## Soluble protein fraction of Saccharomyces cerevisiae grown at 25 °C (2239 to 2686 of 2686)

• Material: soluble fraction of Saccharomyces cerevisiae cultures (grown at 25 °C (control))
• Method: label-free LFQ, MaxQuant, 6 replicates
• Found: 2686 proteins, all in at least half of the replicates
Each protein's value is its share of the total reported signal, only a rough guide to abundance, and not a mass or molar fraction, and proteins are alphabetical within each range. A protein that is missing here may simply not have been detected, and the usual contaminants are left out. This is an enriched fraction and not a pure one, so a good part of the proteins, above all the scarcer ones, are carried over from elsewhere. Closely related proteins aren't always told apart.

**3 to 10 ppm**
• AMS1 – Alpha-mannosidase [P22855]
• APL3 – AP-2 complex subunit alpha [P38065]
• ASI3 – Probable ERAD-associated E3 ubiquitin-protein ligase ASI1 [P53983]
• ATP12 – Protein ATP12, mitochondrial [P22135]
• BIM1 – Protein BIM1 [P40013]
• BNI1 – Protein BNI1 [P41832]
• COX20 – Cytochrome c oxidase assembly protein COX20, mitochondrial [Q04935]
• CYK3 – Cytokinesis protein 3 [Q07533]
• EAF3 – Chromatin modification-related protein EAF3 [Q12432]
• EAF7 – Chromatin modification-related protein EAF7 [P53911]
• ECM22 – Sterol regulatory element-binding protein ECM22 [Q05958]
• GLO4 – Hydroxyacylglutathione hydrolase, mitochondrial [Q12320]
• GPN3 – GPN-loop GTPase 3 [Q06543]
• HEL2 – E3 ubiquitin-protein ligase HEL2 [Q05580]
• HEM14 – Protoporphyrinogen oxidase [P40012]
• IFH1 – Protein IFH1 [P39520]
• IML1 – Vacuolar membrane-associated protein IML1 [P47170]
• MBF1 – Multiprotein-bridging factor 1 [O14467]
• MED8 – Mediator of RNA polymerase II transcription subunit 8 [P38304]
• MFT1 – THO complex subunit MFT1 [P33441]
• MKC7 – Aspartic proteinase MKC7 [P53379]
• MRPS16 – Small ribosomal subunit protein bS16m [Q02608]
• MSS4 – Phosphatidylinositol 4-phosphate 5-kinase MSS4 [P38994]
• NUP116 – Nucleoporin NUP116/NSP116 [Q02630]
• NUP120 – Nucleoporin NUP120 [P35729]
• NYV1 – Vacuolar v-SNARE NYV1 [Q12255]
• OCH1 – Initiation-specific alpha-1,6-mannosyltransferase [P31755]
• PDE1 – 3',5'-cyclic-nucleotide phosphodiesterase 1 [P22434]
• POP1 – Ribonucleases P/MRP protein subunit POP1 [P41812]
• PRI2 – DNA primase large subunit [P20457]
• PRP40 – Pre-mRNA-processing protein PRP40 [P33203]
• PTA1 – Pre-tRNA-processing protein PTA1 [Q01329]
• RAX2 – Bud site selection protein RAX2 [Q12465]
• RBS1 – RNA-binding suppressor of PAS kinase protein 1 [Q05672]
• RNA14 – mRNA 3'-end-processing protein RNA14 [P25298]
• RRT14 – Regulator of rDNA transcription protein 14 [P40470]
• SEY1 – Protein SEY1 [Q99287]
• SKI7 – Superkiller protein 7 [Q08491]
• SMY1 – Kinesin-related protein SMY1 [P32364]
• SNL1 – HSP70 co-chaperone SNL1 [P40548]
• STB1 – Protein STB1 [P42845]
• TBF1 – Protein TBF1 [Q02457]
• UBP16 – Ubiquitin carboxyl-terminal hydrolase 16 [Q02863]
• URK1 – Uridine kinase [P27515]
• UTP30 – Ribosome biogenesis protein UTP30 [P36144]
• VAC8 – Vacuolar protein 8 [P39968]
• VID27 – Vacuolar import and degradation protein 27 [P40157]
• VPS41 – Vacuolar protein sorting-associated protein 41 [P38959]
• VRG4 – GDP-mannose transporter 1 [P40107]
• VTA1 – Vacuolar protein sorting-associated protein VTA1 [Q06263]
• WTM2 – Transcriptional modulator WTM2 [Q12206]
• YLR407W – Uncharacterized protein YLR407W [Q06070]
• YML6 – Large ribosomal subunit protein uL4m [P51998]
• YNL011C – Uncharacterized protein YNL011C [P53980]
• YOR238W – Uncharacterized protein YOR238W [Q08634]
• YOS9 – Protein OS-9 homolog [Q99220]

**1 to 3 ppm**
• ACF2 – Glucan endo-1,3-beta-D-glucosidase 2 [Q12168]
• ADK2 – GTP:AMP phosphotransferase, mitochondrial [P26364]
• AIF1 – Apoptosis-inducing factor 1 [P52923]
• AIM10 – Probable proline--tRNA ligase, mitochondrial [P39965]
• AIM41 – Altered inheritance of mitochondria protein 41, mitochondrial [Q12032]
• AIR1 – Protein AIR1 [P40507]
• ALG3 – Dol-P-Man:Man(5)GlcNAc(2)-PP-Dol alpha-1,3-mannosyltransferase [P38179]
• ASG1 – Activator of stress genes 1 [P40467]
• ATG18 – Autophagy-related protein 18 [P43601]
• ATG20 – Autophagy-related protein 20 [Q07528]
• ATG27 – Autophagy-related protein 27 [P46989]
• ATP4 – ATP synthase subunit 4, mitochondrial [P05626]
• ATP6 – ATP synthase subunit a [P00854]
• BET4 – Geranylgeranyl transferase type-2 subunit alpha [Q00618]
• BRR2 – Pre-mRNA-splicing helicase BRR2 [P32639]
• BUD21 – U3 small nucleolar RNA-associated protein 16 [Q08492]
• BUD3 – Bud site selection protein 3 [P25558]
• BUD4 – Bud site selection protein 4 [P47136]
• BUD6 – Bud site selection protein 6 [P41697]
• BUL2 – Ubiquitin ligase-binding protein BUL2 [Q03758]
• BYE1 – Transcription factor BYE1 [P36106]
• CCM1 – Mitochondrial 15S rRNA processing factor CCM1 [P48237]
• CDC1 – Cell division control protein 1 [P40986]
• CDC4 – Cell division control protein 4 [P07834]
• CDC42 – Cell division control protein 42 [P19073]
• CEX1 – Cytoplasmic export protein 1 [Q12453]
• COG7 – Conserved oligomeric Golgi complex subunit 7 [P53195]
• CSM1 – Monopolin complex subunit CSM1 [P25651]
• CSN9 – COP9 signalosome complex subunit 9 [Q03981]
• CTI6 – Histone deacetylase complex subunit CTI6 [Q08923]
• CTK1 – CTD kinase subunit alpha [Q03957]
• CTO1 – Cold tolerance protein 1 [P25616]
• CTS2 – Sporulation-specific chitinase 2 [Q06350]
• CWC25 – Pre-mRNA-splicing factor CWC25 [P53854]
• CYB5 – Cytochrome b5 [P40312]
• CYC1 – Cytochrome c isoform 1 [P00044]
• DAL81 – Transcriptional activator protein DAL81 [P21657]
• DAP2 – Dipeptidyl aminopeptidase B [P18962]
• DBP1 – ATP-dependent RNA helicase DBP1 [P24784]
• DEP1 – Transcriptional regulatory protein DEP1 [P31385]
• DIB1 – Spliceosomal protein DIB1 [Q06819]
• DID4 – DOA4-independent degradation protein 4 [P36108]
• DIG2 – Down-regulator of invasive growth 2 [Q03373]
• DMA1 – E3 ubiquitin-protein ligase DMA1 [P38823]
• DNF3 – Probable phospholipid-transporting ATPase DNF3 [Q12674]
• DOM34 – Protein DOM34 [P33309]
• DPH1 – 2-(3-amino-3-carboxypropyl)histidine synthase subunit 1 [P40487]
• DRS2 – Phospholipid-transporting ATPase DRS2 [P39524]
• DSL1 – Protein transport protein DSL1 [P53847]
• DTD1 – D-aminoacyl-tRNA deacylase [Q07648]
• DUN1 – DNA damage response protein kinase DUN1 [P39009]
• EKI1 – Ethanolamine kinase [Q03764]
• EMC1 – ER membrane protein complex subunit 1 [P25574]
• EMP70 – Transmembrane 9 superfamily member 1 [P32802]
• ENA2/ENA5 – Sodium/potassium exporting P-type ATPase 2 [Q01896]
• ERG7 – Lanosterol synthase ERG7 [P38604]
• ERG9 – Squalene synthase ERG9 [P29704]
• ERP2 – Protein ERP2 [P39704]
• ERV46 – ER-derived vesicles protein ERV46 [P39727]
• FMP27 – Protein FMP27, mitochondrial [Q06179]
• FMP40 – Protein adenylyltransferase SelO, mitochondrial [Q08968]
• FRE1 – Ferric/cupric reductase transmembrane component 1 [P32791]
• FUN26 – Nucleoside transporter FUN26 [P31381]
• GAL11 – Mediator of RNA polymerase II transcription subunit 15 [P19659]
• GCN5 – Histone acetyltransferase GCN5 [Q03330]
• GET2 – Golgi to ER traffic protein 2 [P40056]
• GIN4 – Serine/threonine-protein kinase GIN4 [Q12263]
• GIP3 – GLC7-interacting protein 3 [Q03016]
• GIS2 – Zinc finger protein GIS2 [P53849]
• GRX7 – Monothiol glutaredoxin-7 [P38068]
• GYP6 – GTPase-activating protein GYP6 [P32806]
• GYP7 – GTPase-activating protein GYP7 [P48365]
• HER1 – HMG2-induced ER-remodeling protein 1 [Q12276]
• HHT1 – Histone H3 [P61830]
• HOS2 – Probable histone deacetylase HOS2 [P53096]
• HPA3 – D-amino-acid N-acetyltransferase HPA3 [P39979]
• HUB1 – Ubiquitin-like modifier HUB1 [Q6Q546]
• HUL5 – E3 ubiquitin-protein ligase HUL5 [P53119]
• HXT3 – Low-affinity glucose transporter HXT3 [P32466]
• HXT7 – High-affinity hexose transporter HXT7 [P39004]
• IBA57 – Iron-sulfur cluster assembly factor IBA57, mitochondrial [P47158]
• IMA2/IMA1/IMA4/… – Oligo-1,6-glucosidase IMA2 [Q08295]
• INO80 – Chromatin-remodeling ATPase INO80 [P53115]
• IOC3 – ISWI one complex protein 3 [P43596]
• IRA1 – Inhibitory regulator protein IRA1 [P18963]
• IRC25 – Proteasome chaperone 3 [Q07951]
• ISA2 – Iron-sulfur assembly protein 2 [Q12425]
• ISU1 – Iron sulfur cluster assembly protein 1, mitochondrial [Q03020]
• ITC1 – Imitation switch two complex protein 1 [P53125]
• ITR2 – Myo-inositol transporter 2 [P30606]
• JAC1 – J-type co-chaperone JAC1, mitochondrial [P53193]
• JJJ1 – J protein JJJ1 [P53863]
• JSN1 – Protein JSN1 [P47135]
• KSS1 – Mitogen-activated protein kinase KSS1 [P14681]
• KTR3 – Probable mannosyltransferase KTR3 [P38130]
• KTR6 – Mannosyltransferase KTR6 [P54070]
• LDH1 – Lipid droplet hydrolase 1 [P38139]
• LDO45 – Lipid droplet organization protein LDO45 [P40218]
• LGE1 – Transcriptional regulatory protein LGE1 [Q02796]
• LRE1 – Laminarase-resistance protein LRE1 [P25579]
• LRG1 – Rho-GTPase-activating protein LRG1 [P35688]
• LSM4 – LSM complex subunit LSM4 [P40070]
• LSM7 – LSM complex subunit LSM7 [P53905]
• MAD1 – Spindle assembly checkpoint component MAD1 [P40957]
• MCD1 – Sister chromatid cohesion protein 1 [Q12158]
• MCM10 – Minichromosome maintenance protein 10 [P32354]
• MDJ1 – DnaJ homolog 1, mitochondrial [P35191]
• MDM32 – Mitochondrial distribution and morphology protein 32 [Q12171]
• MDR1 – GTPase-activating protein GYP2 [P53258]
• MET16 – Phosphoadenosine phosphosulfate reductase [P18408]
• MET2 – Homoserine O-acetyltransferase [P08465]
• MIP1 – DNA polymerase gamma [P15801]
• MKK2 – MAP kinase kinase MKK2/SSP33 [P32491]
• MMS1 – E3 ubiquitin-protein ligase linker protein MMS1 [Q06211]
• MNN1 – Alpha-1,3-mannosyltransferase MNN1 [P39106]
• MNN2 – Alpha-1,2-mannosyltransferase MNN2 [P38069]
• MRH4 – ATP-dependent RNA helicase MRH4, mitochondrial [P53166]
• MRPL15 – Large ribosomal subunit protein mL57 [P36523]
• MRPL16 – Large ribosomal subunit protein uL16m [P38064]
• MRPL24 – Large ribosomal subunit protein bL28m [P36525]
• MRPS12 – Small ribosomal subunit protein uS12m [P53732]
• MRPS5 – Small ribosomal subunit protein uS5m [P33759]
• MRPS8 – Small ribosomal subunit protein uS8m [Q03799]
• MRX1 – MIOREX complex component 1 [P40050]
• MSD1 – Aspartate--tRNA ligase, mitochondrial [P15179]
• MSF1 – Phenylalanine--tRNA ligase, mitochondrial [P08425]
• MSW1 – Tryptophan--tRNA ligase, mitochondrial [P04803]
• MTO1 – Mitochondrial translation optimization protein 1 [P53070]
• MUM2 – Protein MUM2 [P38236]
• MUP1 – High-affinity methionine permease [P50276]
• NAT3 – N-terminal acetyltransferase B complex catalytic subunit NAT3 [Q06504]
• NBR9 – Endonuclease NBR9 [Q08954]
• NDE1 – External NADH-ubiquinone oxidoreductase 1, mitochondrial [P40215]
• NMD2 – Nonsense-mediated mRNA decay protein 2 [P38798]
• NOC4 – Nucleolar complex protein 4 [Q06512]
• NOP9 – Nucleolar protein 9 [P47077]
• NQM1 – Transaldolase NQM1 [P53228]
• NSE1 – Non-structural maintenance of chromosomes element 1 [Q07913]
• NST1 – Stress response protein NST1 [P53935]
• NUP157 – Nucleoporin NUP157 [P40064]
• NUP192 – Nucleoporin NUP192 [P47054]
• OCA4 – Protein OCA4 [P25366]
• ORC3 – Origin recognition complex subunit 3 [P54790]
• ORC4 – Origin recognition complex subunit 4 [P54791]
• OSH3 – Oxysterol-binding protein homolog 3 [P38713]
• OST1 – Dolichyl-diphosphooligosaccharide--protein glycosyltransferase subunit 1 [P41543]
• OST2 – Dolichyl-diphosphooligosaccharide--protein glycosyltransferase subunit OST2 [P46964]
• OXR1 – Oxidation resistance protein 1 [Q08952]
• PAD1 – Flavin prenyltransferase PAD1, mitochondrial [P33751]
• PAN3 – PAN2-PAN3 deadenylation complex subunit PAN3 [P36102]
• PDR1 – Transcription factor PDR1 [P12383]
• PEP5 – E3 ubiquitin-protein ligase PEP5 [P12868]
• PEX14 – Peroxisomal membrane protein PEX14 [P53112]
• PGD1 – Mediator of RNA polymerase II transcription subunit 3 [P40356]
• PHM8 – Phosphate metabolism protein 8 [P40025]
• PMR1 – Calcium-transporting ATPase 1 [P13586]
• POF1 – Nicotinamide mononucleotide adenylyltransferase [P25576]
• POP4 – RNases MRP/P 32.9 kDa subunit [P38336]
• POR2 – Non-selective voltage-gated ion channel 2 [P40478]
• PRK1 – Actin-regulating kinase PRK1 [P40494]
• PRP18 – Pre-mRNA-splicing factor 18 [P33411]
• PRP45 – Pre-mRNA-processing protein 45 [P28004]
• PRP46 – Pre-mRNA-splicing factor PRP46 [Q12417]
• PSD1 – Phosphatidylserine decarboxylase proenzyme 1, mitochondrial [P39006]
• PTH2 – Peptidyl-tRNA hydrolase 2 [P34222]
• PUS6 – tRNA pseudouridine(31) synthase [P53294]
• QDR3 – Quinidine resistance protein 3 [P38227]
• RAD33 – DNA repair protein RAD33 [Q04231]
• REF2 – RNA end formation protein 2 [P42073]
• REP1 – Partitioning protein REP1 [P03871]
• RHO5 – GTP-binding protein RHO5 [P53879]
• RIF1 – Telomere length regulator protein RIF1 [P29539]
• RKM2 – Ribosomal lysine N-methyltransferase 2 [Q03942]
• RML2 – Large ribosomal subunit protein uL2m [P32611]
• RNT1 – Ribonuclease 3 [Q02555]
• RPP1 – Ribonuclease P/MRP protein subunit RPP1 [P38786]
• RRD2 – Serine/threonine-protein phosphatase 2A activator 2 [Q12461]
• RRP17 – Ribosomal RNA-processing protein 17 [Q04031]
• RSM25 – Small ribosomal subunit protein mS23 [P40496]
• RSM28 – Small ribosomal subunit protein mS46 [Q03430]
• RSM7 – Small ribosomal subunit protein uS7m [P47150]
• RTG1 – Retrograde regulation protein 1 [P32607]
• RTG3 – Retrograde regulation protein 3 [P38165]
• RTS3 – Protein phosphatase type 2A regulatory subunit RTS3 [P53289]
• RTT103 – Regulator of Ty1 transposition protein 103 [Q05543]
• SAM35 – Sorting assembly machinery 35 kDa subunit [P14693]
• SAN1 – Protein SAN1 [P22470]
• SCS7 – Ceramide very long chain fatty acid hydroxylase SCS7 [Q03529]
• SDH2 – Succinate dehydrogenase [ubiquinone] iron-sulfur subunit, mitochondrial [P21801]
• SDT1 – Suppressor of disruption of TFIIS [P53078]
• SEC1 – Protein transport protein SEC1 [P30619]
• SEC10 – Exocyst complex component SEC10 [Q06245]
• SEC63 – Protein translocation protein SEC63 [P14906]
• SED5 – Integral membrane protein SED5 [Q01590]
• SEG2 – Eisosome protein SEG2 [P34250]
• SFB2 – SED5-binding protein 2 [P53953]
• SGF29 – SAGA complex subunit SGF29 [P25554]
• SKO1 – CRE-binding bZIP protein SKO1 [Q02100]
• SMC2 – Structural maintenance of chromosomes protein 2 [P38989]
• SMY2 – Protein SMY2 [P32909]
• SND1 – SRP-independent targeting protein 1 [Q04007]
• SNQ2 – Protein SNQ2 [P32568]
• SNT1 – Probable DNA-binding protein SNT1 [P25357]
• SNX41 – Sorting nexin-41 [Q04053]
• SPC110 – Spindle pole body component 110 [P32380]
• SPF1 – Endoplasmic reticulum transmembrane helix translocase [P39986]
• SRY1 – L-threo-3-hydroxyaspartate ammonia-lyase [P36007]
• SSA3 – Heat shock protein SSA3 [P09435]
• STE5 – Protein STE5 [P32917]
• STT3 – Dolichyl-diphosphooligosaccharide--protein glycosyltransferase subunit STT3 [P39007]
• SWC5 – SWR1-complex protein 5 [P38326]
• SWI1 – SWI/SNF chromatin-remodeling complex subunit SWI1 [P09547]
• SWI5 – Transcriptional factor SWI5 [P08153]
• SYF2 – Pre-mRNA-splicing factor SYF2 [P53277]
• TAF12 – SAGA complex/transcription factor TFIID complex subunit TAF12 [Q03761]
• TAF2 – Transcription initiation factor TFIID subunit 2 [P23255]
• TAF3 – Transcription initiation factor TFIID subunit 3 [Q12297]
• TAF4 – Transcription initiation factor TFIID subunit 4 [P50105]
• TAP42 – Type 2A phosphatase-associated protein 42 [Q04372]
• TCB1 – Tricalbin-1 [Q12466]
• TCD2 – tRNA threonylcarbamoyladenosine dehydratase 2 [P36101]
• TCO89 – Target of rapamycin complex 1 subunit TCO89 [Q08921]
• TFB2 – General transcription and DNA repair factor IIH subunit TFB2 [Q02939]
• TIM11 – ATP synthase subunit e, mitochondrial [P81449]
• TIM50 – Mitochondrial import inner membrane translocase subunit TIM50 [Q02776]
• TIP20 – Protein transport protein TIP20 [P33891]
• TOD6 – Transcriptional regulatory protein TOD6 [P34219]
• TPK1 – cAMP-dependent protein kinase type 1 [P06244]
• TRS23 – Trafficking protein particle complex subunit 23 [Q03784]
• UBC8 – Ubiquitin-conjugating enzyme E2-24 kDa [P28263]
• UBP8 – Ubiquitin carboxyl-terminal hydrolase 8 [P50102]
• UME6 – Transcriptional regulatory protein UME6 [P39001]
• URN1 – Pre-mRNA-splicing factor URN1 [Q06525]
• UTP21 – U3 small nucleolar RNA-associated protein 21 [Q06078]
• VPS17 – Vacuolar protein sorting-associated protein 17 [P32913]
• VPS34 – Phosphatidylinositol 3-kinase VPS34 [P22543]
• WAR1 – Weak acid resistance protein 1 [Q03631]
• YAP1801 – Clathrin coat assembly protein AP180A [P38856]
• YAP1802 – Clathrin coat assembly protein AP180B [P53309]
• YBP1 – YAP1-binding protein 1 [P38315]
• YBR071W – Uncharacterized protein YBR071W [P38243]
• YCS4 – Condensin complex subunit 1 [Q06156]
• YDR109C – D-ribulokinase YDR109C [Q04585]
• YDR239C – Uncharacterized protein YDR239C [Q03780]
• YDR415C – Probable aminopeptidase YDR415C [Q04033]
• YEH2 – Sterol esterase 2 [Q07950]
• YER079W – Uncharacterized protein YER079W [P40052]
• YGR021W – Probable transcriptional regulatory protein HAH1 [P53212]
• YJL070C – Inactive deaminase YJL070C [P40361]
• YKL023W – Uncharacterized protein YKL023W [P36103]
• YKL091C – CRAL-TRIO domain-containing protein YKL091C [P33324]
• YME1 – Mitochondrial inner membrane i-AAA protease supercomplex subunit YME1 [P32795]
• YNG2 – Chromatin modification-related protein YNG2 [P38806]
• YNL050C – Uncharacterized protein YNL050C [P53952]
• YNR048W – Phospholipid-transporting ATPase accessory subunit CRF1 [P53740]
• YOR1 – Oligomycin resistance ATP-dependent permease YOR1 [P53049]
• YPL067C – Uncharacterized protein YPL067C [Q02754]
• YPL247C – WD repeat-containing protein YPL247C [Q12523]
• YPS7 – Aspartic proteinase yapsin-7 [Q06325]
• YPT10 – GTP-binding protein YPT10 [P38146]
• YPT32 – GTP-binding protein YPT32/YPT11 [P51996]
• YPT6 – GTP-binding protein YPT6 [Q99260]
• YRB30 – Ran-specific GTPase-activating protein 30 [P53107]
• YRF1-6/YRF1-7/YRF1-3/… – Y' element ATP-dependent helicase protein 1 copy 6 [P53819]
• YRO2 – Protein YRO2 [P38079]
• YVC1 – Calcium channel YVC1 [Q12324]
• ZDS1 – Protein ZDS1 [P50111]
• ZIM17 – Mitochondrial protein import protein ZIM17 [P42844]
• ZRT3 – Zinc-regulated transporter 3 [P34240]

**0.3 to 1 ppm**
• ALR1 – Magnesium transporter ALR1 [Q08269]
• APM4 – AP-2 complex subunit mu [Q99186]
• ASK10 – Activator of SKN7 protein 10 [P48361]
• ATG4 – Cysteine protease ATG4 [P53867]
• CDC13 – Cell division control protein 13 [P32797]
• CWC23 – Pre-mRNA-splicing factor CWC23 [P52868]
• DIP5 – Dicarboxylic amino acid permease [P53388]
• DPL1 – Sphingosine-1-phosphate lyase [Q05567]
• DSC2 – DSC E3 ubiquitin ligase complex subunit 2 [Q08232]
• DSS1 – Exoribonuclease II, mitochondrial [P39112]
• ELO2 – Fatty acid elongase 2 [P25358]
• ELP4 – Elongator complex protein 4 [Q02884]
• ERP1 – Protein ERP1 [Q05359]
• FYV10 – GID complex subunit 9 [P40492]
• GID7 – GID complex subunit 7 [P25569]
• GIM4 – Prefoldin subunit 2 [P40005]
• GUP1 – Membrane-bound O-acyltransferase GUP1 [P53154]
• GUT2 – Glycerol-3-phosphate dehydrogenase, mitochondrial [P32191]
• HDA3 – HDA1 complex subunit 3 [Q06623]
• HMG1 – 3-hydroxy-3-methylglutaryl-coenzyme A reductase 1 [P12683]
• HPC2 – Histone promoter control protein 2 [Q01448]
• IES3 – Ino eighty subunit 3 [Q12345]
• IOC4 – ISWI one complex protein 4 [Q04213]
• IPT1 – Inositolphosphotransferase 1 [P38954]
• ISF1 – Increasing suppression factor 1 [P32488]
• JIP4 – Uncharacterized protein JIP4 [Q03361]
• LCB2 – Serine palmitoyltransferase 2 [P40970]
• LCB4 – Sphingoid long chain base kinase 4 [Q12246]
• MDM38 – Mitochondrial distribution and morphology protein 38 [Q08179]
• MGS1 – DNA-dependent ATPase MGS1 [P40151]
• MIC60 – MICOS complex subunit MIC60 [P36112]
• MIR1 – Mitochondrial phosphate carrier protein [P23641]
• MNN11 – Probable alpha-1,6-mannosyltransferase MNN11 [P46985]
• MON2 – Protein MON2 [P48563]
• MRP20 – Large ribosomal subunit protein uL23m [P32387]
• MRPL22 – Large ribosomal subunit protein uL22m [P53881]
• NCE102 – Non-classical export protein 2 [Q12207]
• NCS6 – Cytoplasmic tRNA 2-thiolation protein 1 [P53088]
• NEO1 – Phospholipid-transporting ATPase NEO1 [P40527]
• NGG1 – SAGA complex subunit NGG1 [P32494]
• NVJ2 – Nucleus-vacuole junction protein 2 [Q06833]
• OLE1 – Acyl-CoA desaturase 1 [P21147]
• PBR1 – Uncharacterized oxidoreductase YNL181W [P53878]
• PCL8 – PHO85 cyclin-8 [Q08966]
• PDP3 – NuA3 HAT complex component PDP3 [Q06188]
• PEX17 – Peroxisomal membrane protein PEX17 [P40155]
• PEX7 – Peroxisomal targeting signal 2 receptor [P39108]
• PGC1 – Phosphatidylglycerol phospholipase C [Q08959]
• PHB1 – Prohibitin-1 [P40961]
• PHO88 – SRP-independent targeting protein 3 [P38264]
• PLB3 – Lysophospholipase 3 [Q08108]
• PRP22 – Pre-mRNA-splicing factor ATP-dependent RNA helicase PRP22 [P24384]
• PSF3 – DNA replication complex GINS protein PSF3 [Q12146]
• PTP1 – Tyrosine-protein phosphatase 1 [P25044]
• RCF2 – Respiratory supercomplex factor 2, mitochondrial [P53721]
• RGC1 – Regulator of the glycerol channel 1 [Q06108]
• RKM5 – Ribosomal lysine N-methyltransferase 5 [Q12367]
• RPS29B – Small ribosomal subunit protein uS14B [P41058]
• RSN1 – Uncharacterized protein RSN1 [Q03516]
• RTK1 – Probable serine/threonine-protein kinase RTK1 [Q12100]
• SBE22 – Protein SBE22 [P38814]
• SED4 – Putative guanine nucleotide-exchange factor SED4 [P25365]
• SIR3 – Regulatory protein SIR3 [P06701]
• SKP2 – F-box protein SKP2 [P42843]
• SMM1 – tRNA-dihydrouridine(20) synthase [NAD(P)+] [P53720]
• SNF11 – Transcription regulatory protein SNF11 [P38956]
• SPT3 – SAGA complex subunit SPT3 [P06844]
• SSO1 – Protein SSO1 [P32867]
• SWR1 – Helicase SWR1 [Q05471]
• TAD3 – tRNA-specific adenosine deaminase subunit TAD3 [Q9URQ3]
• TES1 – Peroxisomal acyl-coenzyme A thioester hydrolase 1 [P41903]
• TMA23 – Protein TMA23 [Q03525]
• TOM71 – Protein TOM71 [P38825]
• TPO1 – Polyamine transporter 1 [Q07824]
• UBP13 – Ubiquitin carboxyl-terminal hydrolase 13 [P38187]
• UFO1 – Ubiquitin ligase complex F-box protein UFO1 [Q04511]
• UTR1 – NAD(+) kinase [P21373]
• VAC7 – Vacuolar segregation protein 7 [P53950]
• VPS45 – Vacuolar protein sorting-associated protein 45 [P38932]
• YBT1 – ATP-dependent bile acid permease [P32386]
• YCF1 – Metal resistance protein YCF1 [P39109]
• YGR250C – Uncharacterized RNA-binding protein YGR250C [P53316]
• YHC1 – U1 small nuclear ribonucleoprotein C [Q05900]
• YIF1 – Protein transport protein YIF1 [P53845]
• YIL002W-A – Uncharacterized protein YIL002W-A [Q3E7Z5]
• YKL063C – Uncharacterized protein YKL063C [P35725]
• YMR114C – Abasic site processing protein YMR114C [Q04471]
• YSP2 – Membrane-anchored lipid-binding protein YSP2 [Q06681]

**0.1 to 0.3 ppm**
• ATG29 – Autophagy-related protein 29 [Q12092]
• ATM1 – Iron-sulfur clusters transporter ATM1, mitochondrial [P40416]
• BAP2 – Leu/Val/Ile amino-acid permease [P38084]
• FCY2 – Purine-cytosine permease FCY2 [P17064]
• GTR1 – GTP-binding protein GTR1 [Q00582]
• HIT1 – Protein HIT1 [P46973]
• HXT1 – Low-affinity glucose transporter HXT1 [P32465]
• HXT2 – High-affinity glucose transporter HXT2 [P23585]
• MBP1 – Transcription factor MBP1 [P39678]
• MSC7 – Putative aldehyde dehydrogenase-like protein YHR039C [P38694]
• NSI1 – RNA polymerase I termination factor [Q12457]
• PET54 – Protein PET54 [P10834]
• PMT1 – Dolichyl-phosphate-mannose--protein mannosyltransferase 1 [P33775]
• RIM8 – pH-response regulator protein palF/RIM8 [P53179]
• SMD2 – Small nuclear ribonucleoprotein Sm D2 [Q06217]
• SPC72 – Gamma tubulin complex adapter SPC72 [P39723]
• TAD2 – tRNA-specific adenosine deaminase subunit TAD2 [P47058]
• TGL1 – Sterol esterase TGL1 [P34163]
• UNG1 – Uracil-DNA glycosylase [P12887]
• VPS71 – Vacuolar protein sorting-associated protein 71 [Q03433]
• YBR220C – Uncharacterized membrane protein YBR220C [P38318]
• YJL133C-A – Uncharacterized protein YJL133C-A [Q3E7A3]

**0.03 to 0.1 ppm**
• ERP4 – Protein ERP4 [Q12450]
• HSP12 – 12 kDa heat shock protein [P22943]
• INP52 – Polyphosphatidylinositol phosphatase INP52 [P50942]
• KIN1 – Serine/threonine protein kinase KIN1 [P13185]
• OPY1 – Pleckstrin homology domain protein OPY1 [P38271]
• RPL42B/RPL42A – Large ribosomal subunit protein eL42B [P0CX28]
• RPM2 – Ribonuclease P protein component, mitochondrial [Q02773]
• SIR4 – Regulatory protein SIR4 [P11978]
• SPO14 – Phospholipase D1 [P36126]
• SWP1 – Dolichyl-diphosphooligosaccharide--protein glycosyltransferase subunit SWP1 [Q02795]
• YGL185C – Putative 2-hydroxyacid dehydrogenase YGL185C [P53100]

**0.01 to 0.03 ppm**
• CWC15 – Pre-mRNA-splicing factor CWC15 [Q03772]
• NSE3 – Non-structural maintenance of chromosome element 3 [Q05541]